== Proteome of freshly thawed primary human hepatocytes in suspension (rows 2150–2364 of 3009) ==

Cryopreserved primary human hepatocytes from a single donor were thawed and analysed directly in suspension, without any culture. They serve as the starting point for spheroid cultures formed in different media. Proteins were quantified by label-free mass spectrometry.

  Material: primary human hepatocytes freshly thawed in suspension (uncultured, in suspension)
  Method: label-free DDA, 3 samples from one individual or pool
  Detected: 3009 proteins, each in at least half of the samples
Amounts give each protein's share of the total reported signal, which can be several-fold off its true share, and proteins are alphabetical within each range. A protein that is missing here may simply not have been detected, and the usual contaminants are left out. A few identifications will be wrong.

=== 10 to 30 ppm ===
gene_name	accession	description
A2M	P01023	Alpha-2-macroglobulin
ABCB6	Q9NP58	ATP-binding cassette sub-family B member 6
ABHD16A	O95870	Phosphatidylserine lipase ABHD16A
ABLIM1	O14639	Actin-binding LIM protein 1
ACY3	Q96HD9	N-acyl-aromatic-L-amino acid amidohydrolase (carboxylate-forming)
ADPRS	Q9NX46	ADP-ribosylhydrolase ARH3
AFM	P43652	Afamin
AGMO	Q6ZNB7	Alkylglycerol monooxygenase
AKAP9	Q99996	A-kinase anchor protein 9
AKT2	P31751	RAC-beta serine/threonine-protein kinase
AMPD2	Q01433	AMP deaminase 2
AP1S1	P61966	AP-1 complex subunit sigma-1A
APOM	O95445	Apolipoprotein M
APOO	Q9BUR5	MICOS complex subunit MIC26
ATAD1	Q8NBU5	Outer mitochondrial transmembrane helix translocase
ATP6V0D1	P61421	V-type proton ATPase subunit d 1
ATP6V1C1	P21283	V-type proton ATPase subunit C 1
ATPAF1	Q5TC12	ATP synthase mitochondrial F1 complex assembly factor 1
BAG6	P46379	Large proline-rich protein BAG6
BAIAP2	Q9UQB8	BAR/IMD domain-containing adapter protein 2
BLMH	Q13867	Bleomycin hydrolase
BRCC3	P46736	Lys-63-specific deubiquitinase BRCC36
BROX	Q5VW32	BRO1 domain-containing protein BROX
C1S	P09871	Complement C1s subcomponent
C5	P01031	Complement C5
C8A	P07357	Complement component C8 alpha chain
CDC42BPB	Q9Y5S2	Serine/threonine-protein kinase MRCK beta
CDC5L	Q99459	Cell division cycle 5-like protein
CDV3	Q9UKY7	Protein CDV3 homolog
CEACAM1	P13688	Cell adhesion molecule CEACAM1
CFI	P05156	Complement factor I
CHCHD6	Q9BRQ6	MICOS complex subunit MIC25
CHMP4B	Q9H444	Charged multivesicular body protein 4b
CHMP6	Q96FZ7	Charged multivesicular body protein 6
CIAO1	O76071	Probable cytosolic iron-sulfur protein assembly protein CIAO1
CIAPIN1	Q6FI81	Anamorsin
CLPTM1L	Q96KA5	Lipid scramblase CLPTM1L
COMMD2	Q86X83	COMM domain-containing protein 2
COMMD3	Q9UBI1	COMM domain-containing protein 3
COMMD5	Q9GZQ3	COMM domain-containing protein 5
COPS2	P61201	COP9 signalosome complex subunit 2
COX11	Q9Y6N1	Cytochrome c oxidase assembly protein COX11, mitochondrial
CTSF	Q9UBX1	Cathepsin F
CUL3	Q13618	Cullin-3
CXADR	P78310	Coxsackievirus and adenovirus receptor
CYFIP1	Q7L576	Cytoplasmic FMR1-interacting protein 1
CYP20A1	Q6UW02	Cytochrome P450 20A1
DAG1	Q14118	Dystroglycan 1
DAP3	P51398	Small ribosomal subunit protein mS29
DCAF8	Q5TAQ9	DDB1- and CUL4-associated factor 8
DCAKD	Q8WVC6	Dephospho-CoA kinase domain-containing protein
DDO	Q99489	D-aspartate oxidase
DDX21	Q9NR30	Nucleolar RNA helicase 2
DGLUCY	Q7Z3D6	D-glutamate cyclase, mitochondrial
DIAPH2	O60879	Protein diaphanous homolog 2
DRG1	Q9Y295	Developmentally-regulated GTP-binding protein 1
EFHD2	Q96C19	EF-hand domain-containing protein D2
EIF2B3	Q9NR50	Translation initiation factor eIF2B subunit gamma
EIF4G2	P78344	Eukaryotic translation initiation factor 4 gamma 2
ELAC2	Q9BQ52	Zinc phosphodiesterase ELAC protein 2
ELOVL5	Q9NYP7	Very long chain fatty acid elongase 5
EMD	P50402	Emerin
ENPEP	Q07075	Glutamyl aminopeptidase
ESYT2	A0FGR8	Extended synaptotagmin-2
ETF1	P62495	Eukaryotic peptide chain release factor subunit 1
EVA1A	Q9H8M9	Protein eva-1 homolog A
F2	P00734	Prothrombin
FAM107B	Q9H098	Protein FAM107B
FAM210A	Q96ND0	Protein FAM210A
FAM98B	Q52LJ0	Protein FAM98B
FARSA	Q9Y285	Phenylalanine--tRNA ligase alpha subunit
FDFT1	P37268	Squalene synthase
FKBP8	Q14318	Peptidyl-prolyl cis-trans isomerase FKBP8
FLAD1	Q8NFF5	FAD synthase
FNTA	P49354	Protein farnesyltransferase/geranylgeranyltransferase type-1 subunit alpha
FUNDC2	Q9BWH2	FUN14 domain-containing protein 2
FXR1	P51114	RNA-binding protein FXR1
G3BP2	Q9UN86	Ras GTPase-activating protein-binding protein 2
GGT1/GGT2P/GGT3P	P19440	Glutathione hydrolase 1 proenzyme
GNA11	P29992	Guanine nucleotide-binding protein subunit alpha-11
GNAO1	P09471	Guanine nucleotide-binding protein G(o) subunit alpha
GNAQ	P50148	Guanine nucleotide-binding protein G(q) subunit alpha
GNPAT	O15228	Dihydroxyacetone phosphate acyltransferase
GPS1	Q13098	COP9 signalosome complex subunit 1
HDAC1/HDAC2	Q13547	Histone deacetylase 1
HLA-B	P01889	HLA class I histocompatibility antigen, B alpha chain
HM13	Q8TCT9	Signal peptide peptidase
HPCAL1/HPCA	P37235	Hippocalcin-like protein 1
HPR	P00739	Haptoglobin-related protein
HS1BP3	Q53T59	HCLS1-binding protein 3
HSPH1	Q92598	Heat shock protein 105 kDa
IDNK	Q5T6J7	Probable gluconokinase
IFIT1	P09914	Antiviral innate immune response effector IFIT1
IFIT5	Q13325	Interferon-induced protein with tetratricopeptide repeats 5
IMPA1	P29218	Inositol monophosphatase 1
ITIH4	Q14624	Inter-alpha-trypsin inhibitor heavy chain H4
KIF13B	Q9NQT8	Kinesin-like protein KIF13B
LAD1	O00515	Ladinin-1
LANCL2	Q9NS86	LanC-like protein 2
LBR	Q14739	Delta(14)-sterol reductase LBR
LETMD1	Q6P1Q0	LETM1 domain-containing protein 1
LIPA	P38571	Lysosomal acid lipase/cholesteryl ester hydrolase
LRBA	P50851	Lipopolysaccharide-responsive and beige-like anchor protein
LSM2	Q9Y333	U6 snRNA-associated Sm-like protein LSm2
LUC7L2	Q9Y383	Putative RNA-binding protein Luc7-like 2
LYRM7	Q5U5X0	Complex III assembly factor LYRM7
MACF1	Q9UPN3	Microtubule-actin cross-linking factor 1, isoforms 1/2/3/4/5
MAP2K3	P46734	Dual specificity mitogen-activated protein kinase kinase 3
METTL26	Q96S19	Methyltransferase-like 26
MGAT1	P26572	Alpha-1,3-mannosyl-glycoprotein 2-beta-N-acetylglucosaminyltransferase
MOCOS	Q96EN8	Molybdenum cofactor sulfurase
MRPL11	Q9Y3B7	Large ribosomal subunit protein uL11m
MRPL14	Q6P1L8	Large ribosomal subunit protein uL14m
MRPL19	P49406	Large ribosomal subunit protein bL19m
MRPL43	Q8N983	Large ribosomal subunit protein mL43
MRPL44	Q9H9J2	Large ribosomal subunit protein mL44
MRPL47	Q9HD33	Large ribosomal subunit protein uL29m
MRPL49	Q13405	Large ribosomal subunit protein mL49
MTM1	Q13496	Myotubularin
MYBBP1A	Q9BQG0	Myb-binding protein 1A
MYO1E	Q12965	Unconventional myosin-Ie
NAGLU	P54802	Alpha-N-acetylglucosaminidase
NAGS	Q8N159	N-acetylglutamate synthase, mitochondrial
NCKAP1	Q9Y2A7	Nck-associated protein 1
NDUFA1	O15239	NADH dehydrogenase [ubiquinone] 1 alpha subcomplex subunit 1
NDUFB6	O95139	NADH dehydrogenase [ubiquinone] 1 beta subcomplex subunit 6
NHP2	Q9NX24	H/ACA ribonucleoprotein complex subunit 2
NLRX1	Q86UT6	NLR family member X1
NME3	Q13232	Nucleoside diphosphate kinase 3
NT5C	Q8TCD5	5'(3')-deoxyribonucleotidase, cytosolic type
NT5C2	P49902	Cytosolic purine 5'-nucleotidase
NUCKS1	Q9H1E3	Nuclear ubiquitous casein and cyclin-dependent kinase substrate 1
NUDT16	Q96DE0	U8 snoRNA-decapping enzyme
NUP155	O75694	Nuclear pore complex protein Nup155
OAS3	Q9Y6K5	2'-5'-oligoadenylate synthase 3
ODR4	Q5SWX8	Protein odr-4 homolog
ORMDL3	Q8N138	ORM1-like protein 3
PAFAH1B1	P43034	Platelet-activating factor acetylhydrolase IB subunit beta
PBDC1	Q9BVG4	Protein PBDC1
PCYT1A	P49585	Choline-phosphate cytidylyltransferase A
PDF	Q9HBH1	Peptide deformylase, mitochondrial
PLAA	Q9Y263	Phospholipase A-2-activating protein
PLIN2	Q99541	Perilipin-2
PNPLA6	Q8IY17	Patatin-like phospholipase domain-containing protein 6
PPIL1	Q9Y3C6	Peptidyl-prolyl cis-trans isomerase-like 1
PPOX	P50336	Protoporphyrinogen oxidase
PPP2R1B	P30154	Serine/threonine-protein phosphatase 2A 65 kDa regulatory subunit A beta isoform
PPP6R2	O75170	Serine/threonine-protein phosphatase 6 regulatory subunit 2
PRCP	P42785	Lysosomal Pro-X carboxypeptidase
PSPC1	Q8WXF1	Paraspeckle component 1
PTER	Q96BW5	N-acetyltaurine hydrolase
PTS	Q03393	6-pyruvoyl tetrahydrobiopterin synthase
PUS1	Q9Y606	Pseudouridylate synthase 1 homolog
PYM1	Q9BRP8	Partner of Y14 and mago
QNG1	Q5T6V5	Queuosine 5'-phosphate N-glycosylase/hydrolase
QRSL1	Q9H0R6	Glutamyl-tRNA(Gln) amidotransferase subunit A, mitochondrial
RAB5A	P20339	Ras-related protein Rab-5A
RAB5B	P61020	Ras-related protein Rab-5B
RANBP3	Q9H6Z4	Ran-binding protein 3
RBM4/RBM4B	Q9BWF3	RNA-binding protein 4
RMND1	Q9NWS8	Required for meiotic nuclear division protein 1 homolog
RPE/RPEL1	Q96AT9	Ribulose-phosphate 3-epimerase
SDF4	Q9BRK5	45 kDa calcium-binding protein
SEC23B	Q15437	Protein transport protein Sec23B
SEPTIN10	Q9P0V9	Septin-10
SERPIND1	P05546	Heparin cofactor 2
SERPINF2	P08697	Alpha-2-antiplasmin
SGTA	O43765	Small glutamine-rich tetratricopeptide repeat-containing protein alpha
SHTN1	A0MZ66	Shootin-1
SKIC2	Q15477	Superkiller complex protein 2
SLC13A5	Q86YT5	Na(+)/citrate cotransporter
SLC25A46	Q96AG3	Mitochondrial outer membrane protein SLC25A46
SLC27A3	Q5K4L6	Long-chain fatty acid transport protein 3
SLC29A1	Q99808	Equilibrative nucleoside transporter 1
SMC1A	Q14683	Structural maintenance of chromosomes protein 1A
SNRNP40	Q96DI7	U5 small nuclear ribonucleoprotein 40 kDa protein
SNX5	Q9Y5X3	Sorting nexin-5
SORBS3	O60504	Vinexin
SPATA20	Q8TB22	Spermatogenesis-associated protein 20
SPATS2L	Q9NUQ6	SPATS2-like protein
SPPL2A	Q8TCT8	Signal peptide peptidase-like 2A
SRM	P19623	Spermidine synthase
STK24	Q9Y6E0	Serine/threonine-protein kinase 24
STX7	O15400	Syntaxin-7
SUPT5H	O00267	Transcription elongation factor SPT5
TFRC	P02786	Transferrin receptor protein 1
THRAP3	Q9Y2W1	Thyroid hormone receptor-associated protein 3
TIAL1	Q01085	Nucleolysin TIAR
TIMM9	Q9Y5J7	Mitochondrial import inner membrane translocase subunit Tim9
TJP1	Q07157	Tight junction protein 1
TMEM11	P17152	Transmembrane protein 11, mitochondrial
TMEM120A	Q9BXJ8	Transmembrane protein 120A
TMEM135	Q86UB9	Transmembrane protein 135
TMEM214	Q6NUQ4	Transmembrane protein 214
TMX2	Q9Y320	Thioredoxin-related transmembrane protein 2
TNS1	Q9HBL0	Tensin-1
TOP1	P11387	DNA topoisomerase 1
TOR1B	O14657	Torsin-1B
TP53I3	Q53FA7	Quinone oxidoreductase PIG3
TPD52L1	Q16890	Tumor protein D53
TPR	P12270	Nucleoprotein TPR
TRMT112	Q9UI30	Multifunctional methyltransferase subunit TRM112-like protein
UBE2M	P61081	NEDD8-conjugating enzyme Ubc12
UBR4	Q5T4S7	E3 ubiquitin-protein ligase UBR4
UFD1	Q92890	Ubiquitin recognition factor in ER-associated degradation protein 1
USP39	Q53GS9	Ubiquitin carboxyl-terminal hydrolase 39
USP7	Q93009	Ubiquitin carboxyl-terminal hydrolase 7
VAMP3/VAMP2	Q15836	Vesicle-associated membrane protein 3
VPS26B	Q4G0F5	Vacuolar protein sorting-associated protein 26B
VPS35L	Q7Z3J2	VPS35 endosomal protein-sorting factor-like
WASHC5	Q12768	WASH complex subunit 5
XPO7	Q9UIA9	Exportin-7
XRN2	Q9H0D6	5'-3' exoribonuclease 2
ZC3HAV1	Q7Z2W4	Zinc finger CCCH-type antiviral protein 1
ZW10	O43264	Centromere/kinetochore protein zw10 homolog